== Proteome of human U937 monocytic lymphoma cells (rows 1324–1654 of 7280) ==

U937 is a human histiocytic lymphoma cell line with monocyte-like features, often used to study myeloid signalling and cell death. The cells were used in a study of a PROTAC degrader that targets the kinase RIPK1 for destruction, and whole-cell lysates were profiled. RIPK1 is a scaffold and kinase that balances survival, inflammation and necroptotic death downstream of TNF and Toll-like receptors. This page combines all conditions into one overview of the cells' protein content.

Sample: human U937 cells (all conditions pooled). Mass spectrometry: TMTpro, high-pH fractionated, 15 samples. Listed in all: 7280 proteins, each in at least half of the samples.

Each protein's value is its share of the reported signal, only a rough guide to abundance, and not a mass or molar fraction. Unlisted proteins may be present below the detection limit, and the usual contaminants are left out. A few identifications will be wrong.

- YME1L1 ATP-dependent zinc metalloprotease YME1L1  210 ppm
- ARMC6 Armadillo repeat-containing protein 6  210 ppm
- FMR1 Fragile X messenger ribonucleoprotein 1  210 ppm
- HLA-A HLA class I histocompatibility antigen, A alpha chain  210 ppm
- CLINT1 Clathrin interactor 1  210 ppm
- DDX41 Probable ATP-dependent RNA helicase DDX41  210 ppm
- VPS29 Vacuolar protein sorting-associated protein 29  210 ppm
- USP47 Ubiquitin carboxyl-terminal hydrolase 47  210 ppm
- FARSA Phenylalanine--tRNA ligase alpha subunit  210 ppm
- KCNAB2 Voltage-gated potassium channel subunit beta-2  210 ppm
- SNRNP40 U5 small nuclear ribonucleoprotein 40 kDa protein  210 ppm
- C2CD5 C2 domain-containing protein 5  210 ppm
- ITGA5 Integrin alpha-5  210 ppm
- BASP1 Brain acid soluble protein 1  210 ppm
- SLIRP SRA stem-loop-interacting RNA-binding protein, mitochondrial  210 ppm
- NUF2 Kinetochore protein Nuf2  210 ppm
- SPCS2 Signal peptidase complex subunit 2  210 ppm
- PDXDC1 Pyridoxal-dependent decarboxylase domain-containing protein 1  210 ppm
- LSG1 Large subunit GTPase 1 homolog  210 ppm
- TMED10 Transmembrane emp24 domain-containing protein 10  210 ppm
- TRMT10C tRNA methyltransferase 10 homolog C  210 ppm
- EVL Ena/VASP-like protein  210 ppm
- UBE2N Ubiquitin-conjugating enzyme E2 N  210 ppm
- POLE DNA polymerase epsilon catalytic subunit A  210 ppm
- ARHGAP1 Rho GTPase-activating protein 1  210 ppm
- UTP14A U3 small nucleolar RNA-associated protein 14 homolog A  210 ppm
- CUL4A Cullin-4A  210 ppm
- NT5C2 Cytosolic purine 5'-nucleotidase  210 ppm
- CUL5 Cullin-5  210 ppm
- PCNP PEST proteolytic signal-containing nuclear protein  210 ppm
- ZNF326 DBIRD complex subunit ZNF326  210 ppm
- GLMN Glomulin  210 ppm
- MORC3 MORC family CW-type zinc finger protein 3  210 ppm
- ANLN Anillin  210 ppm
- TBCE Tubulin-specific chaperone E  210 ppm
- YTHDC2 3'-5' RNA helicase YTHDC2  210 ppm
- CERT1 Ceramide transfer protein  210 ppm
- UBXN7 UBX domain-containing protein 7  210 ppm
- ABCB7 Iron-sulfur clusters transporter ABCB7, mitochondrial  200 ppm
- TFIP11 Tuftelin-interacting protein 11  200 ppm
- KRR1 KRR1 small subunit processome component homolog  200 ppm
- UQCRFS1 Cytochrome b-c1 complex subunit Rieske, mitochondrial  200 ppm
- TXNDC12 Thioredoxin domain-containing protein 12  200 ppm
- GALK1 Galactokinase  200 ppm
- ZYX Zyxin  200 ppm
- PLRG1 Pleiotropic regulator 1  200 ppm
- ANXA4 Annexin A4  200 ppm
- GOLGA2 Golgin subfamily A member 2  200 ppm
- COX5B Cytochrome c oxidase subunit 5B, mitochondrial  200 ppm
- PCID2 PCI domain-containing protein 2  200 ppm
- KMT2A Histone-lysine N-methyltransferase 2A  200 ppm
- TM9SF3 Transmembrane 9 superfamily member 3  200 ppm
- GYS1 Glycogen [starch] synthase, muscle  200 ppm
- TRAPPC8 Trafficking protein particle complex subunit 8  200 ppm
- LMO7 LIM domain only protein 7  200 ppm
- MAT2B Methionine adenosyltransferase 2 subunit beta  200 ppm
- PRPF3 U4/U6 small nuclear ribonucleoprotein Prp3  200 ppm
- PSMD8 26S proteasome non-ATPase regulatory subunit 8  200 ppm
- TBCD Tubulin-specific chaperone D  200 ppm
- BYSL Bystin  200 ppm
- CTCF Transcriptional repressor CTCF  200 ppm
- HOOK3 Protein Hook homolog 3  200 ppm
- EIF4G3 Eukaryotic translation initiation factor 4 gamma 3  200 ppm
- DCAF13 DDB1- and CUL4-associated factor 13  200 ppm
- SORL1 Sortilin-related receptor  200 ppm
- PITPNB Phosphatidylinositol transfer protein beta isoform  200 ppm
- AKAP8 A-kinase anchor protein 8  200 ppm
- LACTB Serine beta-lactamase-like protein LACTB, mitochondrial  200 ppm
- SRSF11 Serine/arginine-rich splicing factor 11  200 ppm
- CPT1A Carnitine O-palmitoyltransferase 1, liver isoform  200 ppm
- ANP32B Acidic leucine-rich nuclear phosphoprotein 32 family member B  200 ppm
- MRPL1 Large ribosomal subunit protein uL1m  200 ppm
- AKAP1 A-kinase anchor protein 1, mitochondrial  200 ppm
- KDM2A Lysine-specific demethylase 2A  200 ppm
- PPHLN1 Periphilin-1  200 ppm
- SNRPA U1 small nuclear ribonucleoprotein A  200 ppm
- SMG1 Serine/threonine-protein kinase SMG1  200 ppm
- SHMT1 Serine hydroxymethyltransferase, cytosolic  200 ppm
- ZZEF1 Zinc finger ZZ-type and EF-hand domain-containing protein 1  200 ppm
- CPNE3 Copine-3  200 ppm
- LYN Tyrosine-protein kinase Lyn  200 ppm
- UTP4 U3 small nucleolar RNA-associated protein 4 homolog  200 ppm
- TXNL1 Thioredoxin-like protein 1  200 ppm
- EMD Emerin  200 ppm
- USP36 Ubiquitin carboxyl-terminal hydrolase 36  200 ppm
- RNASEH2B Ribonuclease H2 subunit B  200 ppm
- NPLOC4 Nuclear protein localization protein 4 homolog  200 ppm
- OSTF1 Osteoclast-stimulating factor 1  200 ppm
- TRMT1L tRNA (guanine(27)-N(2))-dimethyltransferase  200 ppm
- BRIX1 Ribosome biogenesis protein BRX1 homolog  200 ppm
- COPG2 Coatomer subunit gamma-2  200 ppm
- WDR33 pre-mRNA 3' end processing protein WDR33  200 ppm
- CTSC Dipeptidyl peptidase 1  200 ppm
- EHD4 EH domain-containing protein 4  200 ppm
- SMNDC1 Survival of motor neuron-related-splicing factor 30  200 ppm
- PPP1R7 Protein phosphatase 1 regulatory subunit 7  200 ppm
- VCPIP1 Deubiquitinating protein VCPIP1  200 ppm
- IDI1 Isopentenyl-diphosphate Delta-isomerase 1  200 ppm
- CYB5R3 NADH-cytochrome b5 reductase 3  200 ppm
- HSPBP1 Hsp70-binding protein 1  200 ppm
- ARPC4 Actin-related protein 2/3 complex subunit 4  200 ppm
- GOLPH3 Golgi phosphoprotein 3  200 ppm
- NDUFAF2 NADH dehydrogenase [ubiquinone] 1 alpha subcomplex assembly factor 2  200 ppm
- NDUFAF4 NADH dehydrogenase [ubiquinone] 1 alpha subcomplex assembly factor 4  200 ppm
- LARP4B La-related protein 4B  200 ppm
- PFDN6 Prefoldin subunit 6  200 ppm
- DHCR7 7-dehydrocholesterol reductase  200 ppm
- LIMS1 LIM and senescent cell antigen-like-containing domain protein 1  200 ppm
- MOGS Mannosyl-oligosaccharide glucosidase  200 ppm
- GEMIN4 Gem-associated protein 4  200 ppm
- RPS21 Small ribosomal subunit protein eS21  200 ppm
- AKR7A2 Aflatoxin B1 aldehyde reductase member 2  200 ppm
- GPS1 COP9 signalosome complex subunit 1  200 ppm
- ZFC3H1 Zinc finger C3H1 domain-containing protein  200 ppm
- PLCG1 1-phosphatidylinositol 4,5-bisphosphate phosphodiesterase gamma-1  200 ppm
- BCAS2 Pre-mRNA-splicing factor SPF27  200 ppm
- POLD3 DNA polymerase delta subunit 3  190 ppm
- NAA25 N-alpha-acetyltransferase 25, NatB auxiliary subunit  190 ppm
- NUP54 Nucleoporin p54  190 ppm
- DYNC1I2 Cytoplasmic dynein 1 intermediate chain 2  190 ppm
- ALYREF THO complex subunit 4  190 ppm
- GOPC Golgi-associated PDZ and coiled-coil motif-containing protein  190 ppm
- RAB18 Ras-related protein Rab-18  190 ppm
- SUCLG1 Succinate--CoA ligase [ADP/GDP-forming] subunit alpha, mitochondrial  190 ppm
- NUDT21 Cleavage and polyadenylation specificity factor subunit 5  190 ppm
- NUCB2 Nucleobindin-2  190 ppm
- APRT Adenine phosphoribosyltransferase  190 ppm
- SKIC8 Superkiller complex protein 8  190 ppm
- IDH3B Isocitrate dehydrogenase [NAD] subunit beta, mitochondrial  190 ppm
- PYCARD Apoptosis-associated speck-like protein containing a CARD  190 ppm
- ABCF3 ATP-binding cassette sub-family F member 3  190 ppm
- IMPA1 Inositol monophosphatase 1  190 ppm
- RRM2 Ribonucleoside-diphosphate reductase subunit M2  190 ppm
- PLOD1 Procollagen-lysine,2-oxoglutarate 5-dioxygenase 1  190 ppm
- NUCKS1 Nuclear ubiquitous casein and cyclin-dependent kinase substrate 1  190 ppm
- SEC22B Vesicle-trafficking protein SEC22b  190 ppm
- SERPINB6 Serpin B6  190 ppm
- DBNL Drebrin-like protein  190 ppm
- SETD2 Histone-lysine N-methyltransferase SETD2  190 ppm
- EXOC2 Exocyst complex component 2  190 ppm
- ZPR1 Zinc finger protein ZPR1  190 ppm
- NME1 Nucleoside diphosphate kinase A  190 ppm
- CNOT3 CCR4-NOT transcription complex subunit 3  190 ppm
- RPL37 Large ribosomal subunit protein eL37  190 ppm
- BOP1 Ribosome biogenesis protein BOP1  190 ppm
- RUFY1 RUN and FYVE domain-containing protein 1  190 ppm
- PIN1 Peptidyl-prolyl cis-trans isomerase NIMA-interacting 1  190 ppm
- EIF2B1 Translation initiation factor eIF2B subunit alpha  190 ppm
- EHMT1 Histone-lysine N-methyltransferase EHMT1  190 ppm
- ATXN2 Ataxin-2  190 ppm
- PGM3 Phosphoacetylglucosamine mutase  190 ppm
- NCLN BOS complex subunit NCLN  190 ppm
- TBL3 Transducin beta-like protein 3  190 ppm
- P4HA1 Prolyl 4-hydroxylase subunit alpha-1  190 ppm
- RPL32 Large ribosomal subunit protein eL32  190 ppm
- UPF3B Regulator of nonsense transcripts 3B  190 ppm
- EIF4H Eukaryotic translation initiation factor 4H  190 ppm
- C9orf78 Splicing factor C9orf78  190 ppm
- CC2D1A Coiled-coil and C2 domain-containing protein 1A  190 ppm
- FTO Alpha-ketoglutarate-dependent dioxygenase FTO  190 ppm
- NCAM1 Neural cell adhesion molecule 1  190 ppm
- ILK Scaffold protein ILK  190 ppm
- SLC4A1AP Kanadaptin  190 ppm
- CCDC124 Coiled-coil domain-containing protein 124  190 ppm
- RBM12 RNA-binding protein 12  190 ppm
- PKN1 Serine/threonine-protein kinase N1  190 ppm
- CHMP4B Charged multivesicular body protein 4b  190 ppm
- PMPCB Mitochondrial-processing peptidase subunit beta  190 ppm
- GUSB Beta-glucuronidase  190 ppm
- PDCD4 Programmed cell death protein 4  190 ppm
- EIF2B3 Translation initiation factor eIF2B subunit gamma  190 ppm
- TES Testin  190 ppm
- CRTAP Cartilage-associated protein  190 ppm
- CNBP CCHC-type zinc finger nucleic acid binding protein  190 ppm
- PABPN1 Polyadenylate-binding protein 2  190 ppm
- PAF1 RNA polymerase II-associated factor 1 homolog  190 ppm
- RPL38 Large ribosomal subunit protein eL38  190 ppm
- EIF3F Eukaryotic translation initiation factor 3 subunit F  190 ppm
- DENND3 DENN domain-containing protein 3  190 ppm
- ATP2C1 Calcium-transporting ATPase type 2C member 1  190 ppm
- CRNKL1 Crooked neck-like protein 1  190 ppm
- SEC16A Protein transport protein Sec16A  190 ppm
- SNX1 Sorting nexin-1  190 ppm
- ALDOC Fructose-bisphosphate aldolase C  190 ppm
- ZW10 Centromere/kinetochore protein zw10 homolog  190 ppm
- SRPK1 SRSF protein kinase 1  190 ppm
- DIAPH2 Protein diaphanous homolog 2  190 ppm
- PLCB1 1-phosphatidylinositol 4,5-bisphosphate phosphodiesterase beta-1  190 ppm
- WDR70 WD repeat-containing protein 70  190 ppm
- FADS2 Acyl-CoA 6-desaturase  190 ppm
- NDUFA10 NADH dehydrogenase [ubiquinone] 1 alpha subcomplex subunit 10, mitochondrial  190 ppm
- OSBPL3 Oxysterol-binding protein-related protein 3  190 ppm
- PHIP PH-interacting protein  190 ppm
- TRIM33 E3 ubiquitin-protein ligase TRIM33  190 ppm
- ZEB2 Zinc finger E-box-binding homeobox 2  190 ppm
- SEH1L Nucleoporin SEH1  190 ppm
- RPL36 Large ribosomal subunit protein eL36  190 ppm
- ADAM10 Disintegrin and metalloproteinase domain-containing protein 10  190 ppm
- TBL2 Transducin beta-like protein 2  180 ppm
- TRNT1 CCA tRNA nucleotidyltransferase 1, mitochondrial  180 ppm
- PMPCA Mitochondrial-processing peptidase subunit alpha  180 ppm
- PBK Lymphokine-activated killer T-cell-originated protein kinase  180 ppm
- PPP2R5D Serine/threonine-protein phosphatase 2A 56 kDa regulatory subunit delta isoform  180 ppm
- DCXR L-xylulose reductase  180 ppm
- PAK1IP1 p21-activated protein kinase-interacting protein 1  180 ppm
- DDX52 Probable ATP-dependent RNA helicase DDX52  180 ppm
- GALNT2 Polypeptide N-acetylgalactosaminyltransferase 2  180 ppm
- RAB1A Ras-related protein Rab-1A  180 ppm
- WTAP Pre-mRNA-splicing regulator WTAP  180 ppm
- ELAC2 Zinc phosphodiesterase ELAC protein 2  180 ppm
- PSMG2 Proteasome assembly chaperone 2  180 ppm
- METAP2 Methionine aminopeptidase 2  180 ppm
- OXCT1 Succinyl-CoA:3-ketoacid coenzyme A transferase 1, mitochondrial  180 ppm
- KNTC1 Kinetochore-associated protein 1  180 ppm
- PACSIN2 Protein kinase C and casein kinase substrate in neurons protein 2  180 ppm
- IRF2BP2 Interferon regulatory factor 2-binding protein 2  180 ppm
- SETD3 Actin-histidine N-methyltransferase  180 ppm
- CPSF3 Cleavage and polyadenylation specificity factor subunit 3  180 ppm
- GNPAT Dihydroxyacetone phosphate acyltransferase  180 ppm
- NCAPD3 Condensin-2 complex subunit D3  180 ppm
- JPT2 Jupiter microtubule associated homolog 2  180 ppm
- ADA Adenosine deaminase  180 ppm
- CFDP1 Craniofacial development protein 1  180 ppm
- RAB35 Ras-related protein Rab-35  180 ppm
- UBE2K Ubiquitin-conjugating enzyme E2 K  180 ppm
- GOLGA5 Golgin subfamily A member 5  180 ppm
- UNC13D Protein unc-13 homolog D  180 ppm
- FIP1L1 Pre-mRNA 3'-end-processing factor FIP1  180 ppm
- RPS24 Small ribosomal subunit protein eS24  180 ppm
- NUDCD3 NudC domain-containing protein 3  180 ppm
- PUM3 Pumilio homolog 3  180 ppm
- PLOD3 Multifunctional procollagen lysine hydroxylase and glycosyltransferase LH3  180 ppm
- GCDH Glutaryl-CoA dehydrogenase, mitochondrial  180 ppm
- NANS N-acetylneuraminate-9-phosphate synthase  180 ppm
- AKAP8L A-kinase anchor protein 8-like  180 ppm
- PWP2 Periodic tryptophan protein 2 homolog  180 ppm
- POLD2 DNA polymerase delta subunit 2  180 ppm
- SMARCD1 SWI/SNF-related matrix-associated actin-dependent regulator of chromatin subfamily D member 1  180 ppm
- WDR75 WD repeat-containing protein 75  180 ppm
- FANCD2 Fanconi anemia group D2 protein  180 ppm
- VAPB Vesicle-associated membrane protein-associated protein B/C  180 ppm
- UBE4A Ubiquitin conjugation factor E4 A  180 ppm
- SBNO1 Protein strawberry notch homolog 1  180 ppm
- RABGGTA Geranylgeranyl transferase type-2 subunit alpha  180 ppm
- DBR1 Lariat debranching enzyme  180 ppm
- POLR3A DNA-directed RNA polymerase III subunit RPC1  180 ppm
- RHEB GTP-binding protein Rheb  180 ppm
- CWC22 Pre-mRNA-splicing factor CWC22 homolog  180 ppm
- RBM6 RNA-binding protein 6  180 ppm
- TUBA4A Tubulin alpha-4A chain  180 ppm
- NDUFA4 Cytochrome c oxidase subunit NDUFA4  180 ppm
- CNPY3 Protein canopy homolog 3  180 ppm
- RNF20 E3 ubiquitin-protein ligase BRE1A  180 ppm
- PSMD14 26S proteasome non-ATPase regulatory subunit 14  180 ppm
- BUD31 Protein BUD31 homolog  180 ppm
- CTNNBL1 Beta-catenin-like protein 1  180 ppm
- STAU2 Double-stranded RNA-binding protein Staufen homolog 2  180 ppm
- EXOC4 Exocyst complex component 4  180 ppm
- PHF6 PHD finger protein 6  180 ppm
- AFG2A ATPase family gene 2 protein homolog A  180 ppm
- THUMPD1 THUMP domain-containing protein 1  180 ppm
- ZNF512 Zinc finger protein 512  180 ppm
- ATP6V1E1 V-type proton ATPase subunit E 1  180 ppm
- SKIC2 Superkiller complex protein 2  180 ppm
- ATP6V1H V-type proton ATPase subunit H  180 ppm
- MEPCE 7SK snRNA methylphosphate capping enzyme  180 ppm
- CCDC91 Coiled-coil domain-containing protein 91  180 ppm
- PHF5A PHD finger-like domain-containing protein 5A  180 ppm
- SRSF6 Serine/arginine-rich splicing factor 6  180 ppm
- SF3A2 Splicing factor 3A subunit 2  180 ppm
- RNASEH2A Ribonuclease H2 subunit A  180 ppm
- RANBP3 Ran-binding protein 3  180 ppm
- TOPBP1 DNA topoisomerase 2-binding protein 1  180 ppm
- NOM1 Nucleolar MIF4G domain-containing protein 1  180 ppm
- HMOX2 Heme oxygenase 2  180 ppm
- ITGA4 Integrin alpha-4  180 ppm
- EXOC5 Exocyst complex component 5  180 ppm
- DHCR24 Delta(24)-sterol reductase  180 ppm
- UGDH UDP-glucose 6-dehydrogenase  180 ppm
- PSME3IP1 PSME3-interacting protein  180 ppm
- ATP5PO ATP synthase peripheral stalk subunit OSCP, mitochondrial  180 ppm
- PPP1R10 Serine/threonine-protein phosphatase 1 regulatory subunit 10  180 ppm
- OTUB1 Ubiquitin thioesterase OTUB1  180 ppm
- DUS3L tRNA-dihydrouridine(47) synthase [NAD(P)(+)]-like  180 ppm
- NUSAP1 Nucleolar and spindle-associated protein 1  180 ppm
- NOL6 Nucleolar protein 6  180 ppm
- OAS3 2'-5'-oligoadenylate synthase 3  180 ppm
- RSU1 Ras suppressor protein 1  180 ppm
- DENND4C DENN domain-containing protein 4C  180 ppm
- ZMYND8 MYND-type zinc finger-containing chromatin reader ZMYND8  180 ppm
- CWC27 Spliceosome-associated protein CWC27 homolog  180 ppm
- LZIC Protein LZIC  180 ppm
- LACTB2 Endoribonuclease LACTB2  180 ppm
- DCPS m7GpppX diphosphatase  180 ppm
- S100A11 Protein S100-A11  180 ppm
- SMARCE1 SWI/SNF-related matrix-associated actin-dependent regulator of chromatin subfamily E member 1  180 ppm
- SRM Spermidine synthase  180 ppm
- CHAF1A Chromatin assembly factor 1 subunit A  180 ppm
- SLFN11 Schlafen family member 11  180 ppm
- VPS13A Intermembrane lipid transfer protein VPS13A  170 ppm
- TAOK3 Serine/threonine-protein kinase TAO3  170 ppm
- WDFY4 WD repeat- and FYVE domain-containing protein 4  170 ppm
- U2AF1 Splicing factor U2AF 35 kDa subunit  170 ppm
- PPM1B Protein phosphatase 1B  170 ppm
- PRKAA1 5'-AMP-activated protein kinase catalytic subunit alpha-1  170 ppm
- WDR11 WD repeat-containing protein 11  170 ppm
- EHMT2 Histone-lysine N-methyltransferase EHMT2  170 ppm
- LARS2 Leucine--tRNA ligase, mitochondrial  170 ppm
- SRP9 Signal recognition particle 9 kDa protein  170 ppm
- M6PR Cation-dependent mannose-6-phosphate receptor  170 ppm
- GLYR1 Cytokine-like nuclear factor N-PAC  170 ppm
- AP1M1 AP-1 complex subunit mu-1  170 ppm
- CPSF6 Cleavage and polyadenylation specificity factor subunit 6  170 ppm
- SH3BGRL Adapter SH3BGRL  170 ppm
- MRPL3 Large ribosomal subunit protein uL3m  170 ppm
- AP3M1 AP-3 complex subunit mu-1  170 ppm
- ORC2 Origin recognition complex subunit 2  170 ppm
- KEAP1 Kelch-like ECH-associated protein 1  170 ppm
- ADSL Adenylosuccinate lyase  170 ppm
- ZC3H11A Zinc finger CCCH domain-containing protein 11A  170 ppm
- CCZ1B Vacuolar fusion protein CCZ1 homolog B  170 ppm
- APMAP Adipocyte plasma membrane-associated protein  170 ppm
- RABL6 Rab-like protein 6  170 ppm
- POLR1B DNA-directed RNA polymerase I subunit RPA2  170 ppm
- TPD52L2 Tumor protein D54  170 ppm
- GIGYF2 GRB10-interacting GYF protein 2  170 ppm
- URB1 Nucleolar pre-ribosomal-associated protein 1  170 ppm
- RP2 Protein XRP2  170 ppm
- ALDH6A1 Methylmalonate-semialdehyde/malonate-semialdehyde dehydrogenase [acylating], mitochondrial  170 ppm
- CES1 Liver carboxylesterase 1  170 ppm
- QDPR Dihydropteridine reductase  170 ppm